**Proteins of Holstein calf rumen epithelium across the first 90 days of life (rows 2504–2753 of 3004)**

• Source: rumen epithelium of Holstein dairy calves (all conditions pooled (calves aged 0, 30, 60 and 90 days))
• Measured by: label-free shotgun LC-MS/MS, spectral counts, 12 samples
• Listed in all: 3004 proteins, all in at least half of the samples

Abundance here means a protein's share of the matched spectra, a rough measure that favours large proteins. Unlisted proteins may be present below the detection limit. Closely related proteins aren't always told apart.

• Xylulose kinase (XYLB)	47 ppm, found in 8 of 12
• Dehydrogenase/reductase SDR family member 7B (DHRS7B)	47 ppm, found in 9 of 12
• Thioredoxin domain-containing protein 12 (TXNDC12)	47 ppm, found in 10 of 12
• glutathione transferase (GSTM2)	47 ppm
• Apolipoprotein A-II (APOA2)	47 ppm, found in 9 of 12
• Lipase maturation factor 2 (LMF2)	47 ppm
• Protein MEMO1 (MEMO1)	47 ppm, found in 11 of 12
• E3 ubiquitin-protein ligase MYCBP2 (MYCBP2)	47 ppm, found in 9 of 12
• Ras-related C3 botulinum toxin substrate 2 (RAC2)	47 ppm, found in 11 of 12
• ATPase inhibitor, mitochondrial (G3MXH9)	47 ppm, found in 11 of 12
• TP53-binding protein 1 (TP53BP1)	47 ppm, found in 9 of 12
• THUMP domain-containing protein 1 (THUMPD1)	47 ppm, found in 7 of 12
• Small ribosomal subunit protein bS16m (MRPS16)	47 ppm, found in 9 of 12
• L-aminoadipate-semialdehyde dehydrogenase-phosphopantetheinyl transferase (AASDHPPT)	47 ppm, found in 9 of 12
• mRNA turnover protein 4 homolog (MRTO4)	47 ppm, found in 9 of 12
• Importin subunit alpha (KPNA3)	46 ppm, found in 10 of 12
• Acyl-coenzyme A thioesterase 13 (ACOT13)	46 ppm, found in 8 of 12
• Guanosine-3',5'-bis(diphosphate) 3'-pyrophosphohydrolase MESH1 (HDDC3)	46 ppm, found in 11 of 12
• Ubiquitin conjugation factor E4 A (UBE4A)	46 ppm, found in 9 of 12
• Mothers against decapentaplegic homolog 2 (SMAD2)	46 ppm, found in 9 of 12
• Tubulin-specific chaperone C (TBCC)	46 ppm, found in 9 of 12
• Splicing factor 3B subunit 4 (SF3B4)	46 ppm, found in 11 of 12
• Serpin family B member 2 (SERPINB2)	46 ppm, found in 11 of 12
• Exocyst complex component 3 (EXOC3)	46 ppm, found in 9 of 12
• Cytosolic arginine sensor for mTORC1 subunit 1 (CASTOR1)	46 ppm, found in 9 of 12
• ATP-dependent Clp protease proteolytic subunit, mitochondrial (CLPP)	46 ppm, found in 9 of 12
• Stromal cell-derived factor 2 (SDF2)	46 ppm, found in 10 of 12
• Sarcolemmal membrane-associated protein (SLMAP)	46 ppm, found in 9 of 12
• Golgin A2 (GOLGA2)	46 ppm, found in 7 of 12
• U6 snRNA-associated Sm-like protein LSm3 (LSM3)	46 ppm, found in 11 of 12
• Nectin-1 (NECTIN1)	46 ppm, found in 9 of 12
• NADH-ubiquinone oxidoreductase chain 2 (MT-ND2)	46 ppm, found in 11 of 12
• 5'-AMP-activated protein kinase catalytic subunit alpha-1 (PRKAA1)	46 ppm, found in 10 of 12
• Interleukin-1 receptor accessory protein (IL1RAP)	46 ppm, found in 9 of 12
• Protein O-glucosyltransferase 1 (POGLUT1)	46 ppm, found in 8 of 12
• COMM domain-containing protein 9 (COMMD9)	46 ppm, found in 7 of 12
• Adrenodoxin, mitochondrial (FDX1)	46 ppm, found in 10 of 12
• Ubiquitin domain-containing protein UBFD1 (UBFD1)	46 ppm, found in 9 of 12
• Unconventional myosin-Va (MYO5A)	46 ppm, found in 8 of 12
• Beta-galactosidase (GLB1)	46 ppm, found in 9 of 12
• Charged multivesicular body protein 2b (CHMP2B)	46 ppm, found in 7 of 12
• Clusterin (CLU)	46 ppm, found in 9 of 12
• LOC784070 protein (LOC784070)	46 ppm, found in 6 of 12
• Disintegrin and metalloproteinase domain-containing protein 10 (ADAM10)	45 ppm, found in 6 of 12
• Protein jagunal homolog 1 (JAGN1)	45 ppm, found in 10 of 12
• Ubiquitin-like modifier-activating enzyme 5 (UBA5)	45 ppm, found in 7 of 12
• Putative helicase MOV-10 (MOV10)	45 ppm, found in 9 of 12
• Coxsackievirus and adenovirus receptor homolog (CXADR)	45 ppm, found in 9 of 12
• BAG family molecular chaperone regulator 5 (BAG5)	45 ppm, found in 8 of 12
• Ragulator complex protein LAMTOR2 (LAMTOR2)	45 ppm, found in 8 of 12
• FERM domain containing kindlin 1 (FERMT1)	45 ppm, found in 8 of 12
• Ribosome biogenesis protein BRX1 homolog (BRIX1)	45 ppm, found in 8 of 12
• Translation initiation factor eIF2B subunit epsilon (EIF2B5)	45 ppm, found in 6 of 12
• Homeobox protein (PITX1)	45 ppm, found in 7 of 12
• WW domain binding protein 11 (WBP11)	45 ppm, found in 7 of 12
• Nuclear pore complex protein (NUP107)	45 ppm, found in 8 of 12
• Forkhead box protein K1 (FOXK1)	45 ppm, found in 6 of 12
• Flavin-containing monooxygenase 5 (FMO5)	43 ppm, found in 7 of 12
• Short chain dehydrogenase/reductase family 16C member 5 (SDR16C5)	43 ppm, found in 7 of 12
• MMAA protein (MMAA)	43 ppm, found in 6 of 12
• Leucine-rich repeat flightless-interacting protein 2 (LRRFIP2)	42 ppm, found in 10 of 12
• Large ribosomal subunit protein mL45 (MRPL45)	42 ppm, found in 6 of 12
• Large ribosomal subunit protein bL9m (MRPL9)	42 ppm, found in 8 of 12
• Cellular retinoic acid-binding protein 1 (CRABP1)	42 ppm, found in 6 of 12
• Myosin IE (MYO1E)	42 ppm, found in 8 of 12
• 2'-5' oligoadenylate synthase (OAS1X)	42 ppm, found in 6 of 12
• Protein OS-9 (OS9)	42 ppm, found in 10 of 12
• Kinesin family member 13B (KIF13B)	42 ppm, found in 9 of 12
• Small ribosomal subunit protein eS27-like (RPS27L)	42 ppm
• 7-dehydrocholesterol reductase (DHCR7)	42 ppm, found in 8 of 12
• Heat shock 70 kDa protein 1-like (HSPA1L)	42 ppm, found in 10 of 12
• Microtubule-associated protein 1 light chain 3 beta (MAP1LC3B)	42 ppm, found in 8 of 12
• GTP-binding protein Rheb (RHEB)	42 ppm, found in 11 of 12
• ADP-ribosylation factor-like protein 2 (ARL2)	42 ppm
• PDZ and LIM domain protein 3 (PDLIM3)	42 ppm, found in 8 of 12
• Deoxyribonuclease TATDN1 (TATDN1)	42 ppm, found in 8 of 12
• High mobility group protein B3 (HMGB3)	42 ppm, found in 11 of 12
• Tax1-binding protein 3 (TAX1BP3)	42 ppm, found in 11 of 12
• H/ACA ribonucleoprotein complex subunit (NOLA1)	42 ppm, found in 10 of 12
• Coiled-coil domain containing 71 like (CCDC71L)	42 ppm, found in 10 of 12
• Tubulin alpha-1D chain (TUBA1D)	42 ppm
• LOC100138230 protein (F1MGE9)	42 ppm, found in 10 of 12
• RAB7A interacting MON1-CCZ1 complex subunit 1 (RIMOC1)	42 ppm, found in 10 of 12
• Signal transducing adaptor molecule (STAM)	42 ppm, found in 11 of 12
• Cytochrome c oxidase assembly factor 6 homolog (COA6)	42 ppm, found in 11 of 12
• Lys-63-specific deubiquitinase BRCC36 (BRCC3)	42 ppm, found in 11 of 12
• non-specific serine/threonine protein kinase (AKT2)	42 ppm, found in 11 of 12
• Gamma-aminobutyric acid receptor-associated protein (GABARAP)	42 ppm, found in 11 of 12
• Caspase-6 (CASP6)	42 ppm, found in 7 of 12
• Coiled-coil-helix-coiled-coil-helix domain containing 10 (CHCHD10)	41 ppm, found in 8 of 12
• Pyrroline-5-carboxylate reductase 2 (PYCR2)	41 ppm, found in 11 of 12
• NHL repeat-containing protein 2 (NHLRC2)	41 ppm, found in 8 of 12
• Apoptosis and caspase activation inhibitor (AVEN)	41 ppm, found in 10 of 12
• Peptide deformylase (PDF)	41 ppm, found in 6 of 12
• Surfeit locus protein 6 (SURF6)	41 ppm, found in 10 of 12
• UBC core domain-containing protein (A0ABI0P5Q2)	41 ppm, found in 10 of 12
• Ferrochelatase, mitochondrial (FECH)	41 ppm, found in 10 of 12
• Ubiquitin-like-conjugating enzyme ATG3 (ATG3)	41 ppm, found in 7 of 12
• Nuclear factor 1 (NFIC)	41 ppm, found in 7 of 12
• FAST kinase domain-containing protein 4 (TBRG4)	41 ppm, found in 8 of 12
• Phospholysine phosphohistidine inorganic pyrophosphate phosphatase (LHPP)	41 ppm, found in 7 of 12
• Complement C8 alpha chain (C8A)	41 ppm, found in 9 of 12
• Ceramide synthase 2 (CERS2)	41 ppm, found in 11 of 12
• Fatty acid desaturase 6 (FADS6)	41 ppm, found in 10 of 12
• Nuclear pore complex protein Nup85 (NUP85)	41 ppm, found in 9 of 12
• Cytokine-like nuclear factor N-PAC (GLYR1)	41 ppm, found in 7 of 12
• Leucine zipper transcription factor-like protein 1 (LZTFL1)	41 ppm, found in 6 of 12
• protein-synthesizing GTPase (LOC132344468)	41 ppm, found in 9 of 12
• Mothers against decapentaplegic homolog 4 (SMAD4)	41 ppm, found in 9 of 12
• Rho-associated protein kinase 2 (ROCK2)	41 ppm, found in 8 of 12
• Core histone macro-H2A (MACROH2A2)	41 ppm, found in 6 of 12
• Cohesin subunit SA (STAG2)	41 ppm, found in 7 of 12
• Dihydropyrimidine dehydrogenase [NADP(+)] (DPYD)	41 ppm, found in 7 of 12
• Inhibitor of nuclear factor kappa-B kinase-interacting protein (IKBIP)	41 ppm, found in 8 of 12
• Integrin-linked kinase-associated serine/threonine phosphatase 2C (ILKAP)	41 ppm, found in 7 of 12
• Secretory carrier-associated membrane protein (SCAMP2)	41 ppm, found in 9 of 12
• Glypican-1 (GPC1)	41 ppm, found in 8 of 12
• protein-serine/threonine phosphatase (SSH3)	41 ppm, found in 8 of 12
• Syntaxin-4 (STX4)	41 ppm, found in 8 of 12
• Prolactin regulatory element-binding protein (PREB)	41 ppm, found in 9 of 12
• MICOS complex subunit MIC27 (APOL)	41 ppm, found in 8 of 12
• Protein kinase C alpha type (PRKCA)	41 ppm, found in 7 of 12
• Vesicle-associated membrane protein 7 (VAMP7)	40 ppm, found in 10 of 12
• KRAS proto-onco, GTPase (KRAS)	40 ppm, found in 10 of 12
• Ras-related GTP-binding protein (RRAGD)	40 ppm, found in 10 of 12
• Myelin expression factor 2 (MYEF2)	40 ppm, found in 8 of 12
• UBX domain-containing protein 6 (UBXN6)	40 ppm, found in 8 of 12
• U4/U6 small nuclear ribonucleoprotein Prp4 (PRPF4)	40 ppm, found in 8 of 12
• Torsin-1A-interacting protein 1 (TOR1AIP1)	40 ppm, found in 8 of 12
• Arf-GAP domain and FG repeat-containing protein 1 (AGFG1)	40 ppm, found in 9 of 12
• TBC1 domain family member 17 (TBC1D17)	40 ppm, found in 7 of 12
• NudE neurodevelopment protein 1 (NDE1)	40 ppm, found in 8 of 12
• Structural maintenance of chromosomes flexible hinge domain-containing protein 1 (SMCHD1)	40 ppm, found in 8 of 12
• Transcription elongation factor SPT6 (SUPT6H)	40 ppm, found in 8 of 12
• Guanine nucleotide-binding protein subunit alpha (GNAQ)	40 ppm, found in 6 of 12
• Zinc finger Ran-binding domain-containing protein 2 (ZRANB2)	40 ppm, found in 8 of 12
• Glutathione S-transferase theta-1 (GSTT1)	40 ppm, found in 6 of 12
• Membrane cofactor protein (CD46)	39 ppm, found in 7 of 12
• Nucleolar protein 16 (NOP16)	39 ppm, found in 7 of 12
• RNA-binding protein 12 (RBM12)	39 ppm, found in 6 of 12
• Deoxyuridine 5'-triphosphate nucleotidohydrolase (DUT)	38 ppm, found in 6 of 12
• ferroxidase (CP)	37 ppm, found in 8 of 12
• Interleukin-1 (IL36G)	37 ppm, found in 7 of 12
• Sodium/glucose cotransporter 1 (SGLT1)	37 ppm, found in 7 of 12
• RNA cytidine acetyltransferase (NAT10)	37 ppm, found in 8 of 12
• TAP binding protein (TAPBP)	37 ppm, found in 6 of 12
• Bifunctional 3'-phosphoadenosine 5'-phosphosulfate synthase 1 (PAPSS1)	37 ppm, found in 7 of 12
• Protein THEM6 (THEM6)	37 ppm, found in 9 of 12
• Esterase OVCA2 (OVCA2)	37 ppm, found in 8 of 12
• RNA binding motif protein 12B (RBM12B)	37 ppm, found in 9 of 12
• Kunitz-type protease inhibitor 2 (SPINT2)	37 ppm, found in 9 of 12
• YTH domain-containing family protein 2 (YTHDF2)	37 ppm, found in 7 of 12
• SH3 domain containing 21 (SH3D21)	37 ppm, found in 7 of 12
• Aspartate--tRNA ligase, mitochondrial (DARS2)	37 ppm, found in 8 of 12
• Alkylglycerone-phosphate synthase (AGPS)	37 ppm, found in 7 of 12
• Retinol-binding protein 4 (RBP4)	37 ppm, found in 7 of 12
• Testis-specific H1 histone (H1-7)	37 ppm, found in 9 of 12
• H/ACA ribonucleoprotein complex subunit 3 (NOP10)	37 ppm, found in 9 of 12
• 1-acyl-sn-glycerol-3-phosphate acyltransferase alpha (AGPAT1)	37 ppm, found in 9 of 12
• Large ribosomal subunit protein mL62 (MRPL58)	37 ppm, found in 6 of 12
• Procathepsin L (CTSL)	37 ppm, found in 6 of 12
• ubiquitinyl hydrolase 1 (LOC512323)	37 ppm, found in 8 of 12
• 6-phosphofructo-2-kinase/fructose-2,6-bisphosphatase 2 (PFKFB2)	37 ppm, found in 9 of 12
• Pseudouridylate synthase 1 homolog (PUS1)	37 ppm, found in 9 of 12
• Ribose-5-phosphate isomerase (RPIA)	37 ppm, found in 9 of 12
• ER membrane protein complex subunit 10 (EMC10)	36 ppm, found in 7 of 12
• Probable cytosolic iron-sulfur protein assembly protein CIAO1 (CIAO1)	36 ppm, found in 9 of 12
• Glutathione peroxidase 3 (GPX3)	36 ppm, found in 8 of 12
• UBX domain-containing protein 1 (UBXN1)	36 ppm, found in 8 of 12
• Large ribosomal subunit protein mL65 (MRPS30)	36 ppm, found in 7 of 12
• Small ribosomal subunit protein uS10m (MRPS10)	36 ppm, found in 8 of 12
• Ankyrin repeat and KH domain containing 1 (ANKHD1)	36 ppm, found in 7 of 12
• Exocyst complex component 1 (EXOC1)	36 ppm, found in 9 of 12
• Mitochondrial Rho GTPase 2 (RHOT2)	36 ppm, found in 8 of 12
• PRA1 family protein 2 (PRAF2)	36 ppm, found in 8 of 12
• Glutathione S-transferase A4 (GSTA4)	36 ppm, found in 7 of 12
• Ig-like domain-containing protein (A0AAA9SGJ8)	36 ppm, found in 6 of 12
• Methyltransferase like 27 (METTL27)	36 ppm, found in 9 of 12
• Large ribosomal subunit protein mL37 (MRPL37)	36 ppm, found in 8 of 12
• E3 UFM1-protein ligase 1 (UFL1)	36 ppm, found in 8 of 12
• Translocating chain-associated membrane protein 1 (TRAM1)	36 ppm, found in 9 of 12
• H/ACA ribonucleoprotein complex subunit 2 (NHP2)	36 ppm, found in 9 of 12
• Leucine-rich repeat-containing protein 40 (LRRC40)	36 ppm, found in 9 of 12
• BRO1 domain-containing protein BROX (BROX)	36 ppm, found in 9 of 12
• Palmitoyl-protein thioesterase 1 (PPT1)	36 ppm, found in 6 of 12
• Regulator of microtubule dynamics protein 3 (RMDN3)	36 ppm, found in 7 of 12
• Secretory carrier-associated membrane protein 3 (SCAMP3)	36 ppm, found in 9 of 12
• DDRGK domain-containing protein 1 (DDRGK1)	36 ppm, found in 9 of 12
• 2-amino-3-ketobutyrate coenzyme A ligase, mitochondrial (GCAT)	36 ppm, found in 8 of 12
• Nuclear receptor coactivator 5 (NCOA5)	36 ppm, found in 8 of 12
• Mitotic spindle assembly checkpoint protein MAD1 (MAD1L1)	36 ppm, found in 9 of 12
• WD repeat and FYVE domain-containing protein 1 (WDFY1)	36 ppm, found in 7 of 12
• Ubiquitin-conjugating enzyme E2 Z (UBE2Z)	36 ppm, found in 7 of 12
• von Willebrand factor A domain-containing protein 1 (VWA1)	36 ppm, found in 9 of 12
• UEV and lactate/malate dehyrogenase domains (UEVLD)	36 ppm, found in 7 of 12
• GDP-fucose protein O-fucosyltransferase 1 (POFUT1)	36 ppm, found in 8 of 12
• non-specific serine/threonine protein kinase (MAST4)	36 ppm, found in 7 of 12
• Serine/threonine-protein phosphatase 4 catalytic subunit (PPP4C)	36 ppm, found in 9 of 12
• E3 ubiquitin-protein ligase RING1 (RING1)	36 ppm, found in 9 of 12
• Diphosphoinositol polyphosphate phosphohydrolase 1 (NUDT3)	36 ppm, found in 8 of 12
• Cornifelin (CNFN)	36 ppm, found in 8 of 12
• Protein FAM114A2 (FAM114A1)	36 ppm, found in 9 of 12
• Hippocalcin-like protein 1 (HPCAL1)	36 ppm, found in 7 of 12
• Interleukin-18 (IL18)	36 ppm, found in 8 of 12
• Mitofusin 2 (MFN2)	36 ppm, found in 8 of 12
• Golgi-associated PDZ and coiled-coil motif-containing protein (GOPC)	36 ppm, found in 8 of 12
• Tumor necrosis factor receptor type 1-associated DEATH domain protein (TRADD)	36 ppm, found in 8 of 12
• Platelet-activating factor acetylhydrolase 2, cytoplasmic (PAFAH2)	36 ppm, found in 9 of 12
• Mitochondrial Rho GTPase 1 (RHOT1)	36 ppm, found in 9 of 12
• CKLF like MARVEL transmembrane domain containing 6 (CMTM6)	36 ppm, found in 9 of 12
• 2-hydroxyacyl-CoA lyase 2 (ILVBL)	36 ppm, found in 9 of 12
• SWI/SNF-related matrix-associated actin-dependent regulator of chromatin subfamily D member 2 (SMARCD2)	36 ppm, found in 7 of 12
• Microfibril-associated glycoprotein 4 (MFAP4)	36 ppm, found in 7 of 12
• Nicastrin (NCSTN)	35 ppm, found in 8 of 12
• Elastin (ELN)	35 ppm, found in 8 of 12
• Fc gamma binding protein (FCGBP)	35 ppm, found in 8 of 12
• Inositol 1,4,5-trisphosphate-gated calcium channel ITPR2 (ITPR2)	35 ppm, found in 8 of 12
• cAMP-regulated phosphoprotein 19 (ARPP19)	35 ppm, found in 7 of 12
• Interferon regulatory factor 2 binding protein 2 (IRF2BP2)	35 ppm, found in 6 of 12
• Peptidyl-prolyl cis-trans isomerase NIMA-interacting 4 (PIN4)	35 ppm, found in 8 of 12
• CCR4-NOT transcription complex subunit 3 (CNOT3)	35 ppm, found in 7 of 12
• Nuclear receptor 2C2-associated protein (NR2C2AP)	34 ppm, found in 6 of 12
• vesicle-fusing ATPase (VPS4A)	34 ppm, found in 7 of 12
• Major histocompatibility complex, class II, DR alpha (BOLA-DRA)	32 ppm, found in 6 of 12
• Tyrosine-protein phosphatase non-receptor type (PTPN1)	32 ppm, found in 7 of 12
• Cystatin domain-containing protein (LOC514170)	32 ppm, found in 6 of 12
• Ubiquitin-like protein 5 (UBL5)	32 ppm, found in 8 of 12
• Cytochrome P450 family 2 subfamily B member 6 (CYP2B6)	32 ppm, found in 7 of 12
• ER membrane protein complex subunit 4 (EMC4)	32 ppm, found in 8 of 12
• Pro-cathepsin H (CTSH)	32 ppm, found in 8 of 12
• Myeloperoxidase (MPO)	32 ppm, found in 7 of 12
• Volume-regulated anion channel subunit LRRC8E (LRRC8E)	32 ppm, found in 8 of 12
• Large ribosomal subunit protein uL1m (MRPL1)	32 ppm, found in 6 of 12
• Golgi phosphoprotein 3 (GOLPH3)	32 ppm, found in 8 of 12
• Beta-glucuronidase (GUSB)	32 ppm, found in 7 of 12
• Ubiquitin-like protein 3 (UBL3)	32 ppm, found in 7 of 12
• Microtubule-associated protein 1S (MAP1S)	32 ppm, found in 8 of 12
• Transportin-3 (TNPO3)	32 ppm, found in 6 of 12
• Beta-defensin 6 (DEFB6)	31 ppm, found in 7 of 12
• DNA mismatch repair protein Msh2 (MSH2)	31 ppm, found in 8 of 12
• Mitochondrial pyruvate carrier (MPC2)	31 ppm, found in 7 of 12
• N-acetyl-D-glucosamine kinase (NAGK)	31 ppm, found in 7 of 12
• Vacuole membrane protein 1 (VMP1)	31 ppm, found in 7 of 12
• Ubiquinol-cytochrome c reductase complex assembly factor 1 (UQCC1)	31 ppm, found in 7 of 12
• Elastase, neutrophil expressed (ELANE)	31 ppm, found in 6 of 12
• Small ribosomal subunit protein mS25 (MRPS25)	31 ppm, found in 7 of 12
• Acylglycerol kinase, mitochondrial (AGK)	31 ppm, found in 7 of 12
• Exosome complex exonuclease RRP44 (DIS3)	31 ppm, found in 8 of 12
• TOR1AIP2 protein (TOR1AIP2)	31 ppm, found in 8 of 12
• Peptidyl-prolyl cis-trans isomerase C (PPIC)	31 ppm, found in 6 of 12